Neuroendocrine convertase 2 (Pcsk2) in Mus musculus [P21661]

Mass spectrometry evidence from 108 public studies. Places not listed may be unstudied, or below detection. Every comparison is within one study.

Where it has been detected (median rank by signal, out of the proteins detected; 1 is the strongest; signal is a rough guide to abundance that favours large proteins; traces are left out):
- pancreatic beta cells | #43 of 2700 (2 studies, 8 to 78)
- pancreatic islets | #66 of 4100 (8 studies, middle half 52 to 100)
- MIN6 cells | #270 of 5600 (2 studies, 140 to 390)
- cerebrospinal fluid | #350 of 1500 (6 studies, 160 to 1200)
- hypothalamus | #2300 of 6200 (6 studies, 62 to 2900)
- prefrontal cortex | #2400 of 6200 (3 studies, 2100 to 3500)
- dentate gyrus | #2300 of 4700 (1 study)
- cultured hippocampal neurons | #2200 of 4400 (1 study)
- nucleus accumbens | #2500 of 5400 (1 study)
- thalamus | #3300 of 8800 (1 study)
- cortex | #2600 of 5400 (2 studies, 2400 to 2800)
- cerebral cortex | #2900 of 6600 (9 studies, middle half 2700 to 3000)
- cerebellum | #2200 of 3600 (2 studies, 76 to 4200)
- forebrain excitatory neurons | #2500 of 4700 (1 study)
- brain | #2900 of 5900 (28 studies, middle half 2300 to 3600)
- striatum | #2900 of 6100 (6 studies, 2600 to 3400)
- hippocampus | #2700 of 5300 (20 studies, middle half 2300 to 3500)
- cortical neurons | #3100 of 6600 (2 studies, 2800 to 3400)
- hippocampal graft (Homo sapiens with Mus musculus) | #3600 of 7600 (1 study)
- primary neurons | #4100 of 9200 (1 study)
- pancreas | #4000 of 7000 (3 studies, 44 to 4700)
- hippocampal neurons | #4300 of 8000 (1 study)
- dorsal root ganglion | #5500 of 8800 (2 studies, 5300 to 5800)
- neuroblastoma tumor | #5700 of 8200 (2 studies, 4400 to 7000)
- kidney | #7300 of 11000 (1 study)
- liver | #7300 of 11000 (1 study)

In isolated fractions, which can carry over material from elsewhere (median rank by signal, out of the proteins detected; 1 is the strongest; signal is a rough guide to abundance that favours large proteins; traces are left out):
- MIN6 cells, extracellular vesicles | #9 of 1100 (1 study)
- pancreatic islets, culture medium | #11 of 110 (1 study)
- pancreatic islets, crinosomes | #8 of 40 (1 study)
- brain, peptide fraction (molecular weight cut-off filtrate) | #66 of 630 (1 study)
- pancreas, peptide fraction (molecular weight cut-off filtrate) | #71 of 510 (1 study)
- MIN6 cells, culture medium | #110 of 1100 (1 study)
- SCLC cells, extracellular vesicles | #480 of 2300 (1 study)
- brain, extracellular vesicles | #910 of 3700 (1 study)

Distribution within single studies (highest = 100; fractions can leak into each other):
- brain 100, kidney 27, liver 27
- striatum 100, frontal cortex 98, tectum 81, septum 79, down to cerebellum 38

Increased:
- 4 weeks vs 1 week of age, in brain of C57BL/6J mice: 1.7-fold (n=9)
- lysolecithin lesion at 7 dpi vs no injection, in corpus callosum of mice: 1.7-fold (n=4)

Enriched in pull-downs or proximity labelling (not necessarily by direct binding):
- SMNDC1 pull-down vs control pull-down, in alpha-TC1.6 mouse pancreatic alpha cells: quantified only in SMNDC1 IP (n=2)
- SMNDC1 pull-down vs control pull-down, in beta-TC3 mouse pancreatic beta cells: quantified only in SMNDC1 IP (n=2)

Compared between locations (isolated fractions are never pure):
- isolated brain endothelial cells vs full brain tissue, in Mus musculus: quantified only in Full brain (n=4)
- cerebellum vs frontal cortex, in Mus musculus: 2.6-fold lower (n=8)
- dorsal spinal cord vs dorsal root ganglia, in Mus musculus: 1.7-fold higher (n=6)
- cranial vs spinal motor neurons, both untreated at 0 h, in Mus musculus: 1.5-fold higher (n=2)
- kidney vs brain, in Mus musculus: 3.7-fold lower (n=2)
- liver vs brain, in Mus musculus: 3.8-fold lower (n=2)